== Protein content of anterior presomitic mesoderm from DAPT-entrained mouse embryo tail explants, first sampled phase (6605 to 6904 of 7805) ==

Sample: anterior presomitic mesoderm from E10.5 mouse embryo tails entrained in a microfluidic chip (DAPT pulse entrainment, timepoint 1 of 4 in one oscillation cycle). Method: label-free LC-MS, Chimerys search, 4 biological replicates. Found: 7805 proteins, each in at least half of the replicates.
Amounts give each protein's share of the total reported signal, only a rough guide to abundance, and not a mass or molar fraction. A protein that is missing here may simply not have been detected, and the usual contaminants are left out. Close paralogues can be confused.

6605. Wrap53 – Telomerase Cajal body protein 1 | 1.6 ppm
6606. Lipe – Hormone-sensitive lipase | 1.6 ppm
6607. Rasal2 – RAS protein activator-like 2 | 1.6 ppm
6608. Trabd – TraB domain-containing protein | 1.6 ppm
6609. Ephb3 – Ephrin type-B receptor 3 | 1.6 ppm
6610. A1bg – Alpha-1B-glycoprotein | 1.6 ppm
6611. Pcgf1 – Polycomb group RING finger protein 1 | 1.6 ppm
6612. Med7 – Mediator of RNA polymerase II transcription subunit 7 | 1.6 ppm
6613. Fgf15 – Fibroblast growth factor | 1.6 ppm
6614. Spns1 – Protein spinster homolog 1 | 1.6 ppm, seen in 3 of 4
6615. Mcrs1 – Putative uncharacterized protein | 1.6 ppm
6616. Plekhf1 – Pleckstrin homology domain-containing family F member 1 | 1.6 ppm
6617. Kif26b – Kinesin-like protein KIF26B | 1.6 ppm
6618. Gm1818 – rRNA adenine N(6)-methyltransferase | 1.6 ppm
6619. Itpr3 – Inositol 1,4,5-trisphosphate-gated calcium channel ITPR3 | 1.6 ppm
6620. Tbc1d22b – TBC1 domain family, member 22B | 1.6 ppm
6621. Cutc – Copper homeostasis protein cutC homolog | 1.6 ppm
6622. Pdgfc – Platelet-derived growth factor C | 1.6 ppm
6623. Gpr108 – Protein GPR108 | 1.6 ppm, seen in 3 of 4
6624. Arsa – Arylsulfatase A | 1.6 ppm
6625. mKIAA0646 – MKIAA0646 protein | 1.6 ppm
6626. Mis18a – Protein Mis18-alpha | 1.6 ppm
6627. Jmjd4 – 2-oxoglutarate and iron-dependent oxygenase JMJD4 | 1.6 ppm
6628. Snx24 – Sorting nexin-24 | 1.6 ppm, seen in 3 of 4
6629. Plcl2 – Inactive phospholipase C-like protein 2 | 1.6 ppm
6630. Hbq1a – Globin d2 | 1.6 ppm
6631. Retreg3 – Reticulophagy regulator 3 | 1.6 ppm, seen in 3 of 4
6632. Prex2 – Phosphatidylinositol 3,4,5-trisphosphate-dependent Rac exchanger 2 protein | 1.6 ppm
6633. Plcd1 – Phosphoinositide phospholipase C | 1.6 ppm
6634. Zbtb3 – Zinc finger and BTB domain-containing protein 3 | 1.6 ppm
6635. Stard7 – StAR-related lipid transfer protein 7, mitochondrial | 1.6 ppm
6636. Afg1l – AFG1-like ATPase | 1.6 ppm
6637. Ehd3 – EH domain-containing protein 3 | 1.6 ppm
6638. Paip2b – Poly(A) binding protein interacting protein 2B | 1.6 ppm
6639. Cluap1 – Clusterin-associated protein 1 | 1.6 ppm
6640. Ppm1m – Protein phosphatase 2C eta-2 | 1.6 ppm
6641. Slc8a2 – Sodium/calcium exchanger 2 | 1.6 ppm
6642. Armcx1 – Armadillo repeat-containing X-linked protein 1 | 1.6 ppm
6643. Trim21 – E3 ubiquitin-protein ligase TRIM21 | 1.6 ppm
6644. Dapl1 – Death-associated protein-like 1 | 1.6 ppm, seen in 3 of 4
6645. Rspo3 – R-spondin-3 | 1.6 ppm
6646. Cep68 – Centrosomal protein of 68 kDa | 1.6 ppm
6647. Sh2d4a – SH2 domain-containing protein 4A | 1.6 ppm
6648. Uxt – Protein UXT | 1.6 ppm, seen in 3 of 4
6649. Fancd2 – Fanconi anemia group D2 protein homolog | 1.6 ppm
6650. Nfkbib – NF-kappa-B inhibitor beta | 1.6 ppm
6651. Q8WUR0 – Protein C19orf12 homolog | 1.6 ppm
6652. Inpp4a – Type I inositol 3,4-bisphosphate 4-phosphatase | 1.6 ppm
6653. Taf1c – Putative uncharacterized protein | 1.6 ppm
6654. Ndor1 – NADPH-dependent diflavin oxidoreductase 1 | 1.6 ppm
6655. Cited1 – Cbp/p300-interacting transactivator with Glu/Asp-rich carboxy-terminal domain 1, isoform CRA_b | 1.5 ppm
6656. Adarb1 – Double-stranded RNA-specific editase 1 | 1.5 ppm, seen in 3 of 4
6657. Dpy19l3 – Protein C-mannosyl-transferase DPY19L3 | 1.5 ppm
6658. Sgtb – Small glutamine-rich tetratricopeptide repeat-containing protein beta | 1.5 ppm
6659. Pop7 – Ribonuclease P protein subunit p20 | 1.5 ppm
6660. Zfp386 – MKIAA4205 protein | 1.5 ppm
6661. Asxl1 – Additional sex combs-like 1 protein | 1.5 ppm
6662. Cox11 – Cytochrome c oxidase assembly protein COX11, mitochondrial | 1.5 ppm
6663. Serac1 – Protein SERAC1 | 1.5 ppm
6664. Txnl4b – Thioredoxin-like protein 4B | 1.5 ppm
6665. Ap4s1 – AP-4 complex subunit sigma-1 | 1.5 ppm, seen in 3 of 4
6666. Klhdc3 – Kelch domain containing 3, isoform CRA_a | 1.5 ppm
6667. Ddx59 – Probable ATP-dependent RNA helicase DDX59 | 1.5 ppm
6668. Lrr1 – Leucine-rich repeat protein 1 | 1.5 ppm
6669. Zfp87 – MCG140700, isoform CRA_c | 1.5 ppm
6670. Slc31a1 – Putative uncharacterized protein | 1.5 ppm
6671. B3galnt2 – UDP-GalNAc:beta-1,3-N-acetylgalactosaminyltransferase 2 | 1.5 ppm
6672. Cebpzos – Protein CEBPZOS | 1.5 ppm
6673. Crcp – DNA-directed RNA polymerase III subunit RPC9 | 1.5 ppm
6674. Tmem47 – Transmembrane protein 47 | 1.5 ppm
6675. Rpp14 – Ribonuclease P protein subunit p14 | 1.5 ppm
6676. Zbtb1 – Putative uncharacterized protein | 1.5 ppm
6677. Antxr2 – Putative uncharacterized protein | 1.5 ppm, seen in 3 of 4
6678. Fbxl17 – F-box/LRR-repeat protein 17 | 1.5 ppm
6679. Kit – Mast/stem cell growth factor receptor Kit | 1.5 ppm
6680. Cant1 – Soluble calcium-activated nucleotidase 1 | 1.5 ppm
6681. Bid – BH3-interacting domain death agonist | 1.5 ppm, seen in 3 of 4
6682. Trim36 – E3 ubiquitin-protein ligase Trim36 | 1.5 ppm
6683. Prag1 – Inactive tyrosine-protein kinase PRAG1 | 1.5 ppm
6684. Itfg1 – T-cell immunomodulatory protein | 1.5 ppm
6685. Nr2c2ap – Nuclear receptor 2C2-associated protein | 1.5 ppm
6686. Stx17 – Syntaxin-17 | 1.5 ppm
6687. Cox7c – Cytochrome c oxidase subunit 7C, mitochondrial | 1.5 ppm
6688. Alg1 – Chitobiosyldiphosphodolichol beta-mannosyltransferase | 1.5 ppm
6689. Cplx2 – Complexin-2 | 1.5 ppm
6690. Ilvbl – 2-hydroxyacyl-CoA lyase 2 | 1.5 ppm
6691. Ndfip1 – NEDD4 family-interacting protein 1 | 1.5 ppm
6692. Itpkb – Kinase | 1.5 ppm
6693. Pcolce2 – Procollagen C-endopeptidase enhancer 2 | 1.5 ppm
6694. Capn7 – Calpain-7 | 1.5 ppm
6695. Mrpl42 – Large ribosomal subunit protein mL42 | 1.5 ppm
6696. Adck1 – AarF domain-containing protein kinase 1 | 1.5 ppm, seen in 3 of 4
6697. Tmem126b – Complex I assembly factor TMEM126B, mitochondrial | 1.5 ppm
6698. Pcp4l1 – Purkinje cell protein 4-like protein 1 | 1.5 ppm
6699. Gm28778 – N(6)-L-threonylcarbamoyladenine synthase | 1.5 ppm
6700. Mfsd1 – Lysosomal dipeptide transporter MFSD1 | 1.5 ppm
6701. B2m – Beta-2-microglobulin | 1.5 ppm
6702. Rab4b – Putative uncharacterized protein | 1.5 ppm
6703. Sgo2a – Shugoshin 2A | 1.4 ppm
6704. Npl – N-acetylneuraminate lyase | 1.4 ppm
6705. Kiaa1328 – Protein hinderin | 1.4 ppm, seen in 3 of 4
6706. Atn1 – Atrophin-1 | 1.4 ppm
6707. Zfp647 – KRAB zinc-finger protein | 1.4 ppm
6708. Ube2j1 – Putative uncharacterized protein | 1.4 ppm
6709. Homez – Homeobox and leucine zipper protein Homez | 1.4 ppm
6710. Mlx – MAX-like protein X, isoform CRA_b | 1.4 ppm
6711. Vangl1 – Vang-like protein 1 | 1.4 ppm
6712. Scrn1 – Secernin-1 | 1.4 ppm
6713. Donson – Protein downstream neighbor of Son | 1.4 ppm
6714. Zfp189 – Zinc finger protein 189 | 1.4 ppm
6715. Mvb12a – Multivesicular body subunit 12A | 1.4 ppm
6716. Gfod2 – Glucose-fructose oxidoreductase domain-containing protein 2 | 1.4 ppm
6717. Rcbtb1 – RCC1 and BTB domain-containing protein 1 | 1.4 ppm
6718. Traf7 – E3 ubiquitin-protein ligase TRAF7 | 1.4 ppm
6719. Cyp4f16 – Uncharacterized protein | 1.4 ppm
6720. Ino80 – Chromatin-remodeling ATPase INO80 | 1.4 ppm
6721. Tbc1d9b – TBC1 domain family member 9B | 1.4 ppm
6722. Fam222b – Protein FAM222B | 1.4 ppm
6723. Pigh – Phosphatidylinositol N-acetylglucosaminyltransferase subunit H | 1.4 ppm
6724. Itgb3bp – Centromere protein R | 1.4 ppm, seen in 3 of 4
6725. Sipa1l1 – Signal-induced proliferation-associated 1-like protein 1 | 1.4 ppm
6726. Stard5 – StAR-related lipid transfer protein 5 | 1.4 ppm
6727. Ttc13 – Tetratricopeptide repeat domain 13 | 1.4 ppm
6728. Sorcs2 – MKIAA1329 protein | 1.4 ppm
6729. Nr3c1 – Glucocorticoid receptor | 1.4 ppm
6730. Cmpk2 – UMP-CMP kinase 2, mitochondrial | 1.4 ppm
6731. Pex26 – Peroxisome assembly protein 26 | 1.4 ppm
6732. Zmym5 – Zinc finger MYM-type protein 5 | 1.4 ppm
6733. Ccdc85b – Coiled-coil domain-containing protein 85B | 1.4 ppm, seen in 3 of 4
6734. Sos2 – Son of sevenless homolog 2 | 1.4 ppm
6735. Flad1 – FAD synthase | 1.4 ppm
6736. Bbip1 – BBSome-interacting protein 1 | 1.4 ppm
6737. Ccdc91 – Coiled-coil domain-containing protein 91 | 1.4 ppm
6738. Wdr81 – WD repeat-containing protein 81 | 1.4 ppm
6739. Mrpl54 – Large ribosomal subunit protein mL54 | 1.4 ppm
6740. Zfp84 – Zinc finger protein 84 | 1.4 ppm
6741. Serhl – Putative uncharacterized protein | 1.4 ppm
6742. Pstk – L-seryl-tRNA(Sec) kinase | 1.4 ppm
6743. Crtc1 – CREB-regulated transcription coactivator 1 | 1.4 ppm
6744. Ddx25 – ATP-dependent RNA helicase DDX25 | 1.4 ppm
6745. Colgalt2 – Procollagen galactosyltransferase 2 | 1.4 ppm
6746. Nudt22 – Uridine diphosphate glucose pyrophosphatase NUDT22 | 1.4 ppm, seen in 3 of 4
6747. Itga2 – Integrin alpha-2 | 1.4 ppm
6748. Cenpo – Centromere protein O | 1.4 ppm
6749. Fuca1 – Putative uncharacterized protein | 1.4 ppm
6750. Mbnl2 – Muscleblind-like protein 2 | 1.4 ppm
6751. Ikzf2 – Zinc finger protein Helios | 1.4 ppm
6752. Mcfd2 – Multiple coagulation factor deficiency 2 isoform 1 | 1.4 ppm, seen in 3 of 4
6753. Spata5l1 – AAA+ ATPase domain-containing protein | 1.4 ppm
6754. Selenos – Selenoprotein S | 1.4 ppm
6755. Lmf1 – Lipase maturation factor 1 | 1.4 ppm
6756. Evx1 – Homeobox even-skipped homolog protein 1 | 1.4 ppm, seen in 3 of 4
6757. Sugp2 – SURP and G-patch domain-containing protein 2 | 1.4 ppm
6758. Med9 – Mediator of RNA polymerase II transcription subunit 9 | 1.4 ppm
6759. C2cd2 – C2 domain-containing protein 2 | 1.4 ppm
6760. Maff – Uncharacterized protein | 1.4 ppm
6761. Tcf7 – Transcription factor 7 | 1.4 ppm, seen in 3 of 4
6762. H1f6 – Histone H1t | 1.3 ppm
6763. Senp2 – Sentrin-specific protease 2 | 1.3 ppm
6764. Wdr13 – Memory-related protein | 1.3 ppm
6765. Entpd5 – Ectonucleoside triphosphate diphosphohydrolase 5 | 1.3 ppm
6766. Ppm1l – Protein phosphatase 1L | 1.3 ppm
6767. Chfr – E3 ubiquitin-protein ligase CHFR | 1.3 ppm
6768. Rab31 – Putative uncharacterized protein | 1.3 ppm
6769. Bcap29 – Putative uncharacterized protein | 1.3 ppm
6770. Apbb2 – Amyloid beta precursor protein binding family B member 2 | 1.3 ppm
6771. Apcdd1 – Protein APCDD1 | 1.3 ppm
6772. Pik3cb – Phosphatidylinositol 4,5-bisphosphate 3-kinase catalytic subunit beta isoform | 1.3 ppm
6773. Rpgr – X-linked retinitis pigmentosa GTPase regulator | 1.3 ppm
6774. Myl10 – Myosin regulatory light chain 10 | 1.3 ppm
6775. Elf1 – E74-like factor 1 | 1.3 ppm
6776. Sac3d1 – SAC3 domain-containing protein 1 | 1.3 ppm
6777. Foxj3 – Forkhead box protein J3 | 1.3 ppm
6778. Clk4 – Dual specificity protein kinase CLK4 | 1.3 ppm
6779. Gtpbp6 – Putative GTP-binding protein 6 | 1.3 ppm
6780. Myd88 – Myeloid differentiation primary response protein MyD88 | 1.3 ppm
6781. Znf346 – Zinc finger protein 346 | 1.3 ppm, seen in 3 of 4
6782. Krit1 – Krev interaction trapped protein 1 | 1.3 ppm
6783. Arhgap25 – Rho GTPase-activating protein 25 | 1.3 ppm
6784. Snrk – SNF-related serine/threonine-protein kinase | 1.3 ppm
6785. Cnrip1 – Putative uncharacterized protein | 1.3 ppm, seen in 3 of 4
6786. Armcx3 – Armadillo repeat-containing X-linked protein 3 | 1.3 ppm
6787. Dnajb8 – DnaJ homolog subfamily B member 8 | 1.3 ppm
6788. Nhsl2 – NHS-like protein 2 | 1.3 ppm, seen in 3 of 4
6789. Acvr1b – Activin receptor type-1B | 1.3 ppm
6790. Gm49359 – Zinc finger protein 935 | 1.3 ppm
6791. Sh3bp5l – SH3 domain-binding protein 5-like | 1.3 ppm
6792. Rab3a – Ras-related protein Rab-3A | 1.3 ppm
6793. Rspry1 – RING finger and SPRY domain-containing protein 1 | 1.3 ppm
6794. Thnsl1 – Threonine synthase-like 1 | 1.3 ppm
6795. Pik3r2 – Phosphatidylinositol 3-kinase regulatory subunit beta | 1.3 ppm
6796. Mtg1 – Mitochondrial ribosome-associated GTPase 1 | 1.3 ppm
6797. Csnk1g3 – Casein kinase I isoform gamma-3 | 1.3 ppm
6798. Cab39l – Calcium-binding protein 39-like | 1.3 ppm
6799. Slc25a37 – Mitoferrin-1 | 1.3 ppm
6800. Tor3a – Torsin-3A | 1.3 ppm
6801. Thsd4 – Thrombospondin type-1 domain-containing protein 4 | 1.3 ppm
6802. Mindy1 – Ubiquitin carboxyl-terminal hydrolase MINDY-1 | 1.3 ppm
6803. Usp37 – Ubiquitin carboxyl-terminal hydrolase 37 | 1.3 ppm
6804. Snrnp35 – U11/U12 small nuclear ribonucleoprotein 35 kDa protein | 1.3 ppm
6805. Bcl9l – B-cell CLL/lymphoma 9-like protein | 1.3 ppm
6806. Lipt1 – Lipoyl amidotransferase LIPT1, mitochondrial | 1.3 ppm
6807. D16Ertd472e – DNA segment, Chr 16, ERATO Doi 472, expressed | 1.3 ppm
6808. Hrob – Homologous recombination OB-fold protein | 1.3 ppm
6809. Nfyb – Putative uncharacterized protein | 1.3 ppm, seen in 3 of 4
6810. Tubb1 – Tubulin beta-1 chain | 1.3 ppm
6811. Sox9 – MKIAA4243 protein | 1.3 ppm, seen in 3 of 4
6812. Fanca – Fanconi anemia, complementation group A | 1.3 ppm
6813. Znf821 – Zinc finger protein 821 | 1.3 ppm
6814. Sox5 – SRY-box containing gene 5, isoform CRA_b | 1.3 ppm
6815. Smim26 – Gene model 561, (NCBI) | 1.3 ppm
6816. Slc9a3r2 – Na(+)/H(+) exchange regulatory cofactor NHE-RF | 1.3 ppm
6817. Stard3nl – MLN64 N-terminal domain homolog | 1.3 ppm, seen in 3 of 4
6818. Vcpkmt – Protein N-lysine methyltransferase METTL21D | 1.3 ppm
6819. Ldlrad3 – Low density lipoprotein receptor class A domain containing 3 | 1.2 ppm
6820. Cln8 – Putative uncharacterized protein | 1.2 ppm, seen in 2 of 4
6821. Fam177a1 – Protein FAM177A1 | 1.2 ppm
6822. Borcs6 – BLOC-1-related complex subunit 6 | 1.2 ppm
6823. Rtkn – Rhotekin | 1.2 ppm
6824. Zfp703 – Zeppo1 | 1.2 ppm
6825. Thbs3 – Thrombospondin-3 | 1.2 ppm
6826. Cdkn1b – Cyclin-dependent kinase inhibitor 1B | 1.2 ppm
6827. Mcur1 – Mitochondrial calcium uniporter regulator 1 | 1.2 ppm
6828. Trmt44 – Probable tRNA (uracil-O(2)-)-methyltransferase | 1.2 ppm
6829. Supt20 – Suppressor of Ty 20 | 1.2 ppm
6830. Oplah – 5-oxoprolinase | 1.2 ppm
6831. Adat2 – tRNA-specific adenosine deaminase 2 | 1.2 ppm
6832. Mterf2 – Transcription termination factor 2, mitochondrial | 1.2 ppm
6833. Bche – Cholinesterase | 1.2 ppm
6834. Ift52 – Intraflagellar transport protein 52 homolog | 1.2 ppm, seen in 3 of 4
6835. Tmem237 – Transmembrane protein 237 | 1.2 ppm, seen in 3 of 4
6836. Rin2 – Ras and Rab interactor 2 | 1.2 ppm
6837. Polr1h – DNA-directed RNA polymerase I subunit RPA12 | 1.2 ppm, seen in 3 of 4
6838. Cdx4 – Homeobox protein CDX-4 | 1.2 ppm
6839. Exd2 – Putative uncharacterized protein | 1.2 ppm
6840. Stk35 – Serine/threonine-protein kinase 35 | 1.2 ppm
6841. Itga8 – Integrin alpha-8 | 1.2 ppm
6842. Cmc1 – Putative uncharacterized protein | 1.2 ppm
6843. Crtc2 – CREB-regulated transcription coactivator 2 | 1.2 ppm
6844. Rrn3 – RNA polymerase I-specific transcription initiation factor RRN3 | 1.2 ppm
6845. Fah – Fumarylacetoacetase | 1.2 ppm
6846. Stk10 – MKIAA4026 protein | 1.2 ppm
6847. Pax2 – Paired box gene 2 | 1.2 ppm
6848. Zfpm1 – Zinc finger protein ZFPM1 | 1.2 ppm
6849. Frem1 – FRAS1-related extracellular matrix protein 1 | 1.2 ppm
6850. Samtor – S-adenosylmethionine sensor upstream of mTORC1 | 1.2 ppm
6851. Znf574 – Zinc finger protein 574 | 1.2 ppm
6852. Zcchc24 – Zinc finger CCHC domain-containing protein 24 | 1.2 ppm
6853. Cdc42ep1 – Cdc42 effector protein 1 | 1.2 ppm
6854. Rgma – Repulsive guidance molecule A | 1.2 ppm
6855. Thtpa – Thiamine-triphosphatase | 1.2 ppm
6856. Ccnd3 – MCG15576, isoform CRA_a | 1.2 ppm
6857. Ccn1 – CCN family member 1 | 1.2 ppm
6858. Efr3a – Protein EFR3 homolog A | 1.2 ppm
6859. Camk4 – Calcium/calmodulin-dependent protein kinase type IV | 1.2 ppm
6860. Dnajc16 – DnaJ homolog subfamily C member 16 | 1.2 ppm
6861. Dgcr6 – Protein DGCR6 | 1.2 ppm
6862. Bnip3l – Putative uncharacterized protein | 1.2 ppm, seen in 3 of 4
6863. B3gat3 – Galactosylgalactosylxylosylprotein 3-beta-glucuronosyltransferase 3 | 1.2 ppm
6864. Mlxip – MLX interacting protein, isoform CRA_a | 1.2 ppm
6865. Klhl20 – Kelch-like protein 20 | 1.2 ppm
6866. Abcc4 – ATP-binding cassette, sub-family C (CFTR/MRP), member 4 | 1.2 ppm
6867. Sdhaf1 – Succinate dehydrogenase assembly factor 1, mitochondrial | 1.2 ppm
6868. Arf2 – ADP-ribosylation factor 2 | 1.2 ppm
6869. Mnx1 – Homeobox gene HB9 | 1.2 ppm
6870. St14 – Suppressor of tumorigenicity 14 protein homolog | 1.2 ppm
6871. Tmem147 – Transmembrane protein 147 | 1.2 ppm
6872. Cdyl2 – Putative uncharacterized protein | 1.2 ppm
6873. Rab19 – Ras-related protein Rab-19 | 1.2 ppm
6874. Slc35b1 – Solute carrier family 35 member B1 | 1.2 ppm
6875. Pusl1 – tRNA pseudouridine synthase-like 1 | 1.2 ppm
6876. Zfp433 – Zinc finger protein 433 | 1.2 ppm, seen in 3 of 4
6877. Prdm5 – PR domain zinc finger protein 5 | 1.2 ppm
6878. Usb1 – U6 snRNA phosphodiesterase | 1.2 ppm, seen in 3 of 4
6879. Adcy6 – Adenylate cyclase type 6 | 1.2 ppm, seen in 3 of 4
6880. Col1a1 – Collagen alpha-1(I) chain | 1.1 ppm
6881. Usp45 – Ubiquitin carboxyl-terminal hydrolase 45 | 1.1 ppm
6882. Rbms3 – RNA-binding motif, single-stranded-interacting protein 3 | 1.1 ppm
6883. Gid4 – Glucose-induced degradation protein 4 homolog | 1.1 ppm
6884. Mysm1 – Deubiquitinase MYSM1 | 1.1 ppm
6885. Aldoc – Fructose-bisphosphate aldolase C | 1.1 ppm
6886. Tysnd1 – Peroxisomal leader peptide-processing protease | 1.1 ppm
6887. Ankrd46 – Ankyrin repeat domain-containing protein 46 | 1.1 ppm
6888. Acbd5 – Acbd5 protein | 1.1 ppm, seen in 3 of 4
6889. Tceanc2 – Transcription elongation factor A N-terminal and central domain-containing protein 2 | 1.1 ppm
6890. PcgF3 – Polycomb group RING finger protein 3 | 1.1 ppm
6891. Atp13a3 – Polyamine-transporting ATPase 13A3 | 1.1 ppm, seen in 3 of 4
6892. Zfand2b – AN1-type zinc finger protein 2B | 1.1 ppm, seen in 3 of 4
6893. Gzf1 – GDNF-inducible zinc finger protein 1 | 1.1 ppm
6894. Lmbrd1 – Lysosomal cobalamin transport escort protein LMBD1 | 1.1 ppm
6895. Cpn1 – Carboxypeptidase N catalytic chain | 1.1 ppm
6896. Zfp934 – Zinc finger protein 934 | 1.1 ppm, seen in 2 of 4
6897. Nagk – N-acetyl-D-glucosamine kinase | 1.1 ppm
6898. Rgs19 – Regulator of G-protein-signaling 19 | 1.1 ppm, seen in 3 of 4
6899. Arl13b – ADP-ribosylation factor-like protein 13B | 1.1 ppm
6900. Slc30a5 – Proton-coupled zinc antiporter SLC30A5 | 1.1 ppm
6901. Tomm40l – Mitochondrial import receptor subunit TOM40B | 1.1 ppm
6902. Ift20 – Intraflagellar transport protein 20 homolog | 1.1 ppm
6903. Lyz2 – Lysozyme | 1.1 ppm
6904. Pdss2 – All trans-polyprenyl-diphosphate synthase PDSS2 | 1.1 ppm